pcaB (3-carboxy-cis,cis-muconate cycloisomerase), Pseudomonas aeruginosa

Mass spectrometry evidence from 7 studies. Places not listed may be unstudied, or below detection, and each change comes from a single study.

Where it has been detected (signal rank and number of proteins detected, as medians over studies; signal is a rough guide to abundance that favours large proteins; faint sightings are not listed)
• pellicle biofilm; no. 840 of 1800 (1 study)
• cultured cells (Pseudomonas aeruginosa with Pseudomonas phage WCHPA-P1); no. 1400 of 3400 (1 study)
• cultured cells; no. 2300 of 3900 (5 studies, 1400 to 2600)

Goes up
• Pseudomonas aeruginosa cultured in LB medium to early stationary phase | oxaborole-resistant mutant 5 vs wild type | 1.9× (n=4)
• Pseudomonas aeruginosa cultured in LB medium to early stationary phase | oxaborole-resistant mutant 7 vs wild type | 2.2× (n=4)
• Pseudomonas aeruginosa cultured in LB medium to early stationary phase | oxaborole-resistant mutant 10 vs wild type | 2.6× (n=4)
• Pseudomonas aeruginosa cultured in LB medium to early stationary phase | oxaborole-resistant mutant 11 vs wild type | 2.6× (n=4)